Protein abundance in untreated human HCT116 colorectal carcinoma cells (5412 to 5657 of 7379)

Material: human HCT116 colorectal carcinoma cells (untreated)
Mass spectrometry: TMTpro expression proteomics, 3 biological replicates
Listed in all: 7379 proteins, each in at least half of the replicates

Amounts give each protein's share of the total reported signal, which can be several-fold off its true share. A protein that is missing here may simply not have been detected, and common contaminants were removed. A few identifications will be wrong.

E3 ubiquitin-protein ligase SH3RF1 (SH3RF1) [Q7Z6J0]; 2.6 ppm
Testis-expressed protein 2 (TEX2) [Q8IWB9]; 2.5 ppm
BTB/POZ domain-containing protein KCTD14 (KCTD14) [Q9BQ13]; 2.5 ppm
Zinc finger protein 768 (ZNF768) [Q9H5H4]; 2.5 ppm
Histone-lysine N-methyltransferase SETD2 (SETD2) [Q9BYW2]; 2.5 ppm
Protein DPCD (DPCD) [Q9BVM2]; 2.5 ppm
E3 ubiquitin-protein ligase RNF31 (RNF31) [Q96EP0]; 2.5 ppm
Zinc finger protein with KRAB and SCAN domains 1 (ZKSCAN1) [P17029]; 2.5 ppm
Snurportin-1 (SNUPN) [O95149]; 2.5 ppm
Phosphatidylinositol-3,5-bisphosphate 3-phosphatase MTMR6 (MTMR6) [Q9Y217]; 2.5 ppm
Ras-related protein Rab-8B (RAB8B) [Q92930]; 2.5 ppm
Leucine-rich repeat-containing protein 20 (LRRC20) [Q8TCA0]; 2.5 ppm
Cytochrome c oxidase assembly protein COX11, mitochondrial (COX11) [Q9Y6N1]; 2.5 ppm
Pyroglutamyl-peptidase 1 (PGPEP1) [Q9NXJ5]; 2.5 ppm
Ran-binding protein 10 (RANBP10) [Q6VN20]; 2.5 ppm
RISC-loading complex subunit TARBP2 (TARBP2) [Q15633]; 2.5 ppm
Phosphatase and actin regulator 2 (PHACTR2) [O75167]; 2.5 ppm
RNA guanine-N7 methyltransferase activating subunit (RAMAC) [Q9BTL3]; 2.5 ppm
TNF receptor-associated factor 6 (TRAF6) [Q9Y4K3]; 2.5 ppm
Phosphatidylinositol-3,5-bisphosphate 3-phosphatase MTMR14 (MTMR14) [Q8NCE2]; 2.5 ppm
Suppressor of fused homolog (SUFU) [Q9UMX1]; 2.5 ppm
Protein arginine N-methyltransferase 2 (PRMT2) [P55345]; 2.5 ppm
Interferon-related developmental regulator 1 (IFRD1) [O00458]; 2.5 ppm
1,25-dihydroxyvitamin D(3) 24-hydroxylase, mitochondrial (CYP24A1) [Q07973]; 2.5 ppm
Centrosomal P4.1-associated protein (CPAP) [Q9HC77]; 2.5 ppm
Histone-lysine N-methyltransferase EHMT2 (EHMT2) [Q96KQ7]; 2.5 ppm
Protein O-linked-mannose beta-1,2-N-acetylglucosaminyltransferase 1 (POMGNT1) [Q8WZA1]; 2.5 ppm
Endonuclease III-like protein 1 (NTHL1) [P78549]; 2.5 ppm
Iron-sulfur cluster co-chaperone protein HscB (HSCB) [Q8IWL3]; 2.5 ppm
Protein LRATD2 (LRATD2) [Q96KN1]; 2.5 ppm
Actin filament-associated protein 1 (AFAP1) [Q8N556]; 2.5 ppm
Protein DOP1B (DOP1B) [Q9Y3R5]; 2.5 ppm
Putative heat shock protein HSP 90-beta-3 (HSP90AB3P) [Q58FF7]; 2.5 ppm
Protein zwilch homolog (ZWILCH) [Q9H900]; 2.5 ppm
Deubiquitinase MYSM1 (MYSM1) [Q5VVJ2]; 2.5 ppm
Mitochondrial ubiquitin ligase activator of NFKB 1 (MUL1) [Q969V5]; 2.5 ppm
TAF6-like RNA polymerase II p300/CBP-associated factor-associated factor 65 kDa subunit 6L (TAF6L) [Q9Y6J9]; 2.5 ppm
TRPM8 channel-associated factor 1 (TCAF1) [Q9Y4C2]; 2.5 ppm
Probable glutathione peroxidase 8 (GPX8) [Q8TED1]; 2.5 ppm
Peptidyl-prolyl cis-trans isomerase FKBP1B (FKBP1B) [P68106]; 2.5 ppm
Interferon regulatory factor 6 (IRF6) [O14896]; 2.5 ppm
Laminin subunit alpha-5 (LAMA5) [O15230]; 2.5 ppm
Stearoyl-CoA desaturase 5 (SCD5) [Q86SK9]; 2.5 ppm
CTTNBP2 N-terminal-like protein (CTTNBP2NL) [Q9P2B4]; 2.5 ppm
Protein PIMREG (PIMREG) [Q9BSJ6]; 2.5 ppm
Transcriptional enhancer factor TEF-1 (TEAD1) [P28347]; 2.5 ppm
Ankyrin repeat domain-containing protein 27 (ANKRD27) [Q96NW4]; 2.4 ppm
Ecotropic viral integration site 5 protein homolog (EVI5) [O60447]; 2.4 ppm
Katanin p80 WD40 repeat-containing subunit B1 (KATNB1) [Q9BVA0]; 2.4 ppm
Metallothionein-1X (MT1X) [P80297]; 2.4 ppm
Renin receptor (ATP6AP2) [O75787]; 2.4 ppm
Protein SCAI (SCAI) [Q8N9R8]; 2.4 ppm
4-aminobutyrate aminotransferase, mitochondrial (ABAT) [P80404]; 2.4 ppm
TOM1-like protein 2 (TOM1L2) [Q6ZVM7]; 2.4 ppm
Ral GTPase-activating protein subunit alpha-1 (RALGAPA1) [Q6GYQ0]; 2.4 ppm
FAST kinase domain-containing protein 5, mitochondrial (FASTKD5) [Q7L8L6]; 2.4 ppm
E3 ubiquitin-protein ligase RNF169 (RNF169) [Q8NCN4]; 2.4 ppm
PR domain zinc finger protein 10 (PRDM10) [Q9NQV6]; 2.4 ppm
Inositol polyphosphate 5-phosphatase K (INPP5K) [Q9BT40]; 2.4 ppm
Tetratricopeptide repeat protein 5 (TTC5) [Q8N0Z6]; 2.4 ppm
Kinetochore protein Spc24 (SPC24) [Q8NBT2]; 2.4 ppm
Ubiquitin carboxyl-terminal hydrolase 4 (USP4) [Q13107]; 2.4 ppm
RWD domain-containing protein 4 (RWDD4) [Q6NW29]; 2.4 ppm
Lipid droplet-associated hydrolase (LDAH) [Q9H6V9]; 2.4 ppm
3-beta-hydroxysteroid-Delta(8),Delta(7)-isomerase (EBP) [Q15125]; 2.4 ppm
WD repeat-containing protein 37 (WDR37) [Q9Y2I8]; 2.4 ppm
Mediator of RNA polymerase II transcription subunit 11 (MED11) [Q9P086]; 2.4 ppm
MICAL-like protein 2 (MICALL2) [Q8IY33]; 2.4 ppm
Methionine synthase reductase (MTRR) [Q9UBK8]; 2.4 ppm
RecQ-mediated genome instability protein 2 (RMI2) [Q96E14]; 2.4 ppm
Thioredoxin domain-containing protein 15 (TXNDC15) [Q96J42]; 2.4 ppm
Synaptogyrin-1 (SYNGR1) [O43759]; 2.4 ppm
Large ribosomal subunit protein uL10m (MRPL10) [Q7Z7H8]; 2.4 ppm
Deoxyribonuclease-1-like 1 (DNASE1L1) [P49184]; 2.4 ppm
TAF5-like RNA polymerase II p300/CBP-associated factor-associated factor 65 kDa subunit 5L (TAF5L) [O75529]; 2.4 ppm
Lysine-specific demethylase 9 (RSBN1) [Q5VWQ0]; 2.4 ppm
Beta-1,4-galactosyltransferase 3 (B4GALT3) [O60512]; 2.4 ppm
E2F-associated phosphoprotein (EAPP) [Q56P03]; 2.4 ppm
Protein kinase C and casein kinase substrate in neurons protein 1 (PACSIN1) [Q9BY11]; 2.4 ppm
Protein Niban 1 (NIBAN1) [Q9BZQ8]; 2.4 ppm
Tumor necrosis factor receptor superfamily member 1A (TNFRSF1A) [P19438]; 2.4 ppm
Cytochrome c oxidase assembly factor 6 homolog (COA6) [Q5JTJ3]; 2.4 ppm
Thioredoxin domain-containing protein 9 (TXNDC9) [O14530]; 2.4 ppm
Actin-related protein 3B (ACTR3B) [Q9P1U1]; 2.3 ppm
Tumor protein p53-inducible protein 11 (TP53I11) [O14683]; 2.3 ppm
Mediator of RNA polymerase II transcription subunit 14 (MED14) [O60244]; 2.3 ppm
Phosphatidylinositide phosphatase SAC2 (INPP5F) [Q9Y2H2]; 2.3 ppm
Caspase-2 (CASP2) [P42575]; 2.3 ppm
SOSS complex subunit C (INIP) [Q9NRY2]; 2.3 ppm
Histidine protein methyltransferase 1 homolog (METTL18) [O95568]; 2.3 ppm
Acyl-CoA-binding domain-containing protein 5 (ACBD5) [Q5T8D3]; 2.3 ppm
Ubiquitin-like modifier-activating enzyme ATG7 (ATG7) [O95352]; 2.3 ppm
Alpha-tubulin N-acetyltransferase 1 (ATAT1) [Q5SQI0]; 2.3 ppm
GATA zinc finger domain-containing protein 1 (GATAD1) [Q8WUU5]; 2.3 ppm
Phosphatidylglycerophosphatase and protein-tyrosine phosphatase 1 (PTPMT1) [Q8WUK0]; 2.3 ppm
Zinc finger FYVE domain-containing protein 1 (ZFYVE1) [Q9HBF4]; 2.3 ppm
CDAN1-interacting nuclease 1 (CDIN1) [Q9Y2V0]; 2.3 ppm
Protein deacetylase HDAC6 (HDAC6) [Q9UBN7]; 2.3 ppm
Epididymis-specific alpha-mannosidase (MAN2B2) [Q9Y2E5]; 2.3 ppm
Inhibitor of nuclear factor kappa-B kinase subunit beta (IKBKB) [O14920]; 2.3 ppm
Macrophage-stimulating protein receptor (MST1R) [Q04912]; 2.3 ppm
AP-4 complex accessory subunit RUSC1 (RUSC1) [Q9BVN2]; 2.3 ppm
HAUS augmin-like complex subunit 8 (HAUS8) [Q9BT25]; 2.3 ppm
Tripartite motif-containing protein 2 (TRIM2) [Q9C040]; 2.3 ppm
Fanconi anemia group D2 protein (FANCD2) [Q9BXW9]; 2.3 ppm
Histone H2B type 2-E (H2BC21) [Q16778]; 2.3 ppm
Kinesin-like protein KIF15 (KIF15) [Q9NS87]; 2.3 ppm
Dual specificity tyrosine-phosphorylation-regulated kinase 1A (DYRK1A) [Q13627]; 2.3 ppm
Aurora kinase A (AURKA) [O14965]; 2.3 ppm
tRNA (32-2'-O)-methyltransferase regulator THADA (THADA) [Q6YHU6]; 2.3 ppm
Transcription factor RelB (RELB) [Q01201]; 2.3 ppm
E3 SUMO-protein ligase ZNF451 (ZNF451) [Q9Y4E5]; 2.3 ppm
STARD3 N-terminal-like protein (STARD3NL) [O95772]; 2.3 ppm
Histone acetyltransferase KAT5 (KAT5) [Q92993]; 2.3 ppm
cTAGE family member 2 (CTAGE1) [Q96RT6]; 2.3 ppm
Disks large homolog 5 (DLG5) [Q8TDM6]; 2.3 ppm
Nuclear envelope integral membrane protein 1 (NEMP1) [O14524]; 2.3 ppm
Kin of IRRE-like protein 1 (KIRREL1) [Q96J84]; 2.3 ppm
Single Ig IL-1-related receptor (SIGIRR) [Q6IA17]; 2.3 ppm
Nuclear factor of activated T-cells, cytoplasmic 1 (NFATC1) [O95644]; 2.3 ppm
cAMP-dependent protein kinase type II-beta regulatory subunit (PRKAR2B) [P31323]; 2.3 ppm
ETS-related transcription factor Elf-1 (ELF1) [P32519]; 2.3 ppm
3-keto-steroid reductase/17-beta-hydroxysteroid dehydrogenase 7 (HSD17B7) [P56937]; 2.2 ppm
Tumor necrosis factor receptor superfamily member 3 (LTBR) [P36941]; 2.2 ppm
GDP-Man:Man(3)GlcNAc(2)-PP-Dol alpha-1,2-mannosyltransferase (ALG11) [Q2TAA5]; 2.2 ppm
Zinc finger CCCH domain-containing protein 3 (ZC3H3) [Q8IXZ2]; 2.2 ppm
Pantothenate kinase 3 (PANK3) [Q9H999]; 2.2 ppm
A-kinase anchor protein 17A (AKAP17A) [Q02040]; 2.2 ppm
Transmembrane protein 9B (TMEM9B) [Q9NQ34]; 2.2 ppm
DNA-3-methyladenine glycosylase (MPG) [P29372]; 2.2 ppm
Syndecan-1 (SDC1) [P18827]; 2.2 ppm
Serine incorporator 3 (SERINC3) [Q13530]; 2.2 ppm
Protein FAM219B (FAM219B) [Q5XKK7]; 2.2 ppm
Forkhead box protein O3 (FOXO3) [O43524]; 2.2 ppm
Transcription termination factor 1 (TTF1) [Q15361]; 2.2 ppm
DDB1- and CUL4-associated factor 16 (DCAF16) [Q9NXF7]; 2.2 ppm
Ceroid-lipofuscinosis neuronal protein 6 (CLN6) [Q9NWW5]; 2.2 ppm
Heparan-sulfate 6-O-sulfotransferase 2 (HS6ST2) [Q96MM7]; 2.2 ppm
Zinc finger and BTB domain-containing protein 20 (ZBTB20) [Q9HC78]; 2.2 ppm
Disabled homolog 2-interacting protein (DAB2IP) [Q5VWQ8]; 2.2 ppm
C-Maf-inducing protein (CMIP) [Q8IY22]; 2.2 ppm
Ankyrin repeat and SAM domain-containing protein 1A (ANKS1A) [Q92625]; 2.2 ppm
AF4/FMR2 family member 1 (AFF1) [P51825]; 2.2 ppm
ATP-dependent RNA helicase DDX25 (DDX25) [Q9UHL0]; 2.2 ppm
DNA repair protein complementing XP-A cells (XPA) [P23025]; 2.2 ppm
Solute carrier family 35 member E1 (SLC35E1) [Q96K37]; 2.2 ppm
Protein PET100 homolog, mitochondrial (PET100) [P0DJ07]; 2.2 ppm
Arginase-2, mitochondrial (ARG2) [P78540]; 2.2 ppm
CKLF-like MARVEL transmembrane domain-containing protein 7 (CMTM7) [Q96FZ5]; 2.2 ppm
Arf-GAP with Rho-GAP domain, ANK repeat and PH domain-containing protein 1 (ARAP1) [Q96P48]; 2.2 ppm
Kallikrein-6 (KLK6) [Q92876]; 2.2 ppm
Acyl-coenzyme A thioesterase 8 (ACOT8) [O14734]; 2.2 ppm
E3 ubiquitin-protein ligase RFWD3 (RFWD3) [Q6PCD5]; 2.2 ppm
FGFR1 oncogene partner 2 (FGFR1OP2) [Q9NVK5]; 2.2 ppm
Sperm-associated antigen 5 (SPAG5) [Q96R06]; 2.2 ppm
Integrator complex subunit 5 (INTS5) [Q6P9B9]; 2.2 ppm
Transmembrane anterior posterior transformation protein 1 homolog (TAPT1) [Q6NXT6]; 2.2 ppm
Ribosome assembly protein METTL17, mitochondrial (METTL17) [Q9H7H0]; 2.2 ppm
MYND-type zinc finger-containing chromatin reader ZMYND8 (ZMYND8) [Q9ULU4]; 2.2 ppm
Brefeldin A-inhibited guanine nucleotide-exchange protein 1 (ARFGEF1) [Q9Y6D6]; 2.2 ppm
HEAT repeat-containing protein 3 (HEATR3) [Q7Z4Q2]; 2.2 ppm
Perilipin-2 (PLIN2) [Q99541]; 2.2 ppm
TRAF-interacting protein with FHA domain-containing protein A (TIFA) [Q96CG3]; 2.2 ppm
SH3 domain-binding protein 5 (SH3BP5) [O60239]; 2.2 ppm
Alpha-ketoglutarate-dependent dioxygenase alkB homolog 3 (ALKBH3) [Q96Q83]; 2.2 ppm
Lethal(3)malignant brain tumor-like protein 3 (L3MBTL3) [Q96JM7]; 2.1 ppm
Lysine-specific demethylase 5C (KDM5C) [P41229]; 2.1 ppm
mRNA (2'-O-methyladenosine-N(6)-)-methyltransferase (PCIF1) [Q9H4Z3]; 2.1 ppm
DNA methyltransferase 1-associated protein 1 (DMAP1) [Q9NPF5]; 2.1 ppm
BPTF-associated chromatin complex component 1 (BACC1) [Q8IXM2]; 2.1 ppm
COMM domain-containing protein 4 (COMMD4) [Q9H0A8]; 2.1 ppm
Calcium/calmodulin-dependent protein kinase type 1D (CAMK1D) [Q8IU85]; 2.1 ppm
Cell cycle checkpoint protein RAD1 (RAD1) [O60671]; 2.1 ppm
Zinc finger protein 644 (ZNF644) [Q9H582]; 2.1 ppm
Calcium uniporter regulatory subunit MCUb, mitochondrial (MCUB) [Q9NWR8]; 2.1 ppm
WD repeat-containing protein 47 (WDR47) [O94967]; 2.1 ppm
UPF0538 protein C2orf76 (C2orf76) [Q3KRA6]; 2.1 ppm
Centrosomal protein of 83 kDa (CEP83) [Q9Y592]; 2.1 ppm
Melanoma-associated antigen D1 (MAGED1) [Q9Y5V3]; 2.1 ppm
Cytohesin-1 (CYTH1) [Q15438]; 2.1 ppm
Histone-lysine N-methyltransferase, H3 lysine-36 specific (NSD1) [Q96L73]; 2.1 ppm
B box and SPRY domain-containing protein (BSPRY) [Q5W0U4]; 2.1 ppm
Actin remodeling regulator NHS (NHS) [Q6T4R5]; 2.1 ppm
Ubiquitin carboxyl-terminal hydrolase 32 (USP32) [Q8NFA0]; 2.1 ppm
ATP-binding cassette sub-family D member 1 (ABCD1) [P33897]; 2.1 ppm
Mitochondrial import inner membrane translocase subunit Tim10 B (TIMM10B) [Q9Y5J6]; 2.1 ppm
Mitochondrial mRNA pseudouridine synthase RPUSD3 (RPUSD3) [Q6P087]; 2.1 ppm
Sprouty-related, EVH1 domain-containing protein 1 (SPRED1) [Q7Z699]; 2.1 ppm
Overexpressed in colon carcinoma 1 protein (OCC1) [Q8TAD7]; 2.1 ppm
DnaJ homolog subfamily C member 16 (DNAJC16) [Q9Y2G8]; 2.1 ppm
TBC1 domain family member 8B (TBC1D8B) [Q0IIM8]; 2.1 ppm
RNA binding protein fox-1 homolog 2 (RBFOX2) [O43251]; 2.1 ppm
Coiled-coil domain-containing protein 71 (CCDC71) [Q8IV32]; 2.1 ppm
Synaptojanin-1 (SYNJ1) [O43426]; 2.1 ppm
Protein bicaudal D homolog 1 (BICD1) [Q96G01]; 2.1 ppm
Cytokine-like nuclear factor N-PAC (GLYR1) [Q49A26]; 2.1 ppm
DCN1-like protein 3 (DCUN1D3) [Q8IWE4]; 2.1 ppm
Mitochondrial tRNA methylthiotransferase CDK5RAP1 (CDK5RAP1) [Q96SZ6]; 2.1 ppm
Box C/D snoRNA protein 1 (ZNHIT6) [Q9NWK9]; 2.1 ppm
Cyclin-L2 (CCNL2) [Q96S94]; 2.1 ppm
Coiled-coil and C2 domain-containing protein 2A (CC2D2A) [Q9P2K1]; 2.1 ppm
Mixed lineage kinase domain-like protein (MLKL) [Q8NB16]; 2.1 ppm
Galactose-1-phosphate uridylyltransferase (GALT) [P07902]; 2.1 ppm
Protein C10 (C12orf57) [Q99622]; 2.1 ppm
Synaptotagmin-7 (SYT7) [O43581]; 2.1 ppm
Large neutral amino acids transporter small subunit 3 (SLC43A1) [O75387]; 2.1 ppm
Protein phosphatase 1 regulatory subunit 37 (PPP1R37) [O75864]; 2.1 ppm
RNA-binding protein 45 (RBM45) [Q8IUH3]; 2.1 ppm
GATOR2 complex protein MIOS (MIOS) [Q9NXC5]; 2.1 ppm
PHD and RING finger domain-containing protein 1 (PHRF1) [Q9P1Y6]; 2.1 ppm
Mitogen-activated protein kinase kinase kinase kinase 5 (MAP4K5) [Q9Y4K4]; 2.1 ppm
Cyclin-D1-binding protein 1 (CCNDBP1) [O95273]; 2.1 ppm
Tetratricopeptide repeat protein 39A (TTC39A) [Q5SRH9]; 2.1 ppm
Phosphatidylcholine transfer protein (PCTP) [Q9UKL6]; 2.1 ppm
Pre-mRNA-splicing factor 18 (PRPF18) [Q99633]; 2.1 ppm
WD repeat-containing protein 13 (WDR13) [Q9H1Z4]; 2.1 ppm
MRG/MORF4L-binding protein (MRGBP) [Q9NV56]; 2.1 ppm
Protein FAM107B (FAM107B) [Q9H098]; 2.1 ppm
Kinesin-like protein KIF20B (KIF20B) [Q96Q89]; 2.1 ppm
Myc-associated zinc finger protein (MAZ) [P56270]; 2 ppm
BLOC-1-related complex subunit 5 (BORCS5) [Q969J3]; 2 ppm
Cytochrome P450 20A1 (CYP20A1) [Q6UW02]; 2 ppm
Protein phosphatase 1 regulatory subunit 35 (PPP1R35) [Q8TAP8]; 2 ppm
tRNA dimethylallyltransferase (TRIT1) [Q9H3H1]; 2 ppm
TBC1 domain family member 17 (TBC1D17) [Q9HA65]; 2 ppm
Poly(ADP-ribose) glycohydrolase (PARG) [Q86W56]; 2 ppm
Protein disulfide isomerase CRELD1 (CRELD1) [Q96HD1]; 2 ppm
Condensin-2 complex subunit G2 (NCAPG2) [Q86XI2]; 2 ppm
Endogenous retroviral envelope protein HEMO (ERVMER34-1) [Q9H9K5]; 2 ppm
Echinoderm microtubule-associated protein-like 1 (EML1) [O00423]; 2 ppm
Carnitine O-acetyltransferase (CRAT) [P43155]; 2 ppm
Copine-2 (CPNE2) [Q96FN4]; 2 ppm
Sodium-dependent neutral amino acid transporter SLC6A17 (SLC6A17) [Q9H1V8]; 2 ppm
Vacuolar ATPase assembly protein VMA22 (VMA22) [Q96NT0]; 2 ppm
Mitochondrial nucleoid-associated protein 1 (MTNAP1) [Q9BSJ5]; 2 ppm
Lysine-rich nucleolar protein 1 (KNOP1) [Q1ED39]; 2 ppm
3'-5' exoribonuclease HELZ2 (HELZ2) [Q9BYK8]; 2 ppm
Dehydrogenase/reductase SDR family member 7B (DHRS7B) [Q6IAN0]; 2 ppm
Ral GTPase-activating protein subunit beta (RALGAPB) [Q86X10]; 2 ppm
Mitotic checkpoint serine/threonine-protein kinase BUB1 (BUB1) [O43683]; 2 ppm
WAS/WASL-interacting protein family member 3 (WIPF3) [A6NGB9]; 2 ppm
Carbohydrate deacetylase (YDJC) [A8MPS7]; 2 ppm
Induced myeloid leukemia cell differentiation protein Mcl-1 (MCL1) [Q07820]; 2 ppm
Epidermal growth factor-like protein 7 (EGFL7) [Q9UHF1]; 2 ppm
Kelch-like protein 12 (KLHL12) [Q53G59]; 2 ppm
Histone deacetylase complex subunit SAP130 (SAP130) [Q9H0E3]; 2 ppm